tdk (Thymidine kinase) in Staphylococcus aureus

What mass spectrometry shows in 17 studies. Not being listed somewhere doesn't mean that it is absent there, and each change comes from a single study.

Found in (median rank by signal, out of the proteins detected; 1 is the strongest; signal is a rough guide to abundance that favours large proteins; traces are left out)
- cultured cells: #470 of 1300 (16 studies, middle half 350 to 780)

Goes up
- Staphylococcus aureus USA300 JE2 strains grown in Mueller-Hinton broth; monensin-resistant mutant 3 vs susceptible parent strain: 1.4× (n=2)

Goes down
- ciprofloxacin-resistant Staphylococcus aureus (strain NCTC 8325 background); A549 cell infection environment vs TSB medium: 1.6× (n=3)
- cells of Staphylococcus aureus USA300 LAC grown in TSB; 16 h vs 3 h of growth: 1.8× (n=4)
- secreted proteins from Staphylococcus aureus USA300 LAC cultures grown in TSB; 16 h vs 3 h of growth: 2.9× (n=4)